**SF3B1 – SF3b1 domain-containing protein, Cavia porcellus [H0VEF4]**

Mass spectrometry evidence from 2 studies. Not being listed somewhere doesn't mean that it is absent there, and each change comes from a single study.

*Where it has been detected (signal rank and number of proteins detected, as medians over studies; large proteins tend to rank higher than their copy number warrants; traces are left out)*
choroid; rank 240 of 6700 (1 study)
retina; rank 240 of 6600 (1 study)
sclera; rank 310 of 6100 (1 study)

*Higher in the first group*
aortic constriction plus isoproterenol heart failure vs sham control — left ventricle free wall of guinea pig hearts — 1.3× (n=4)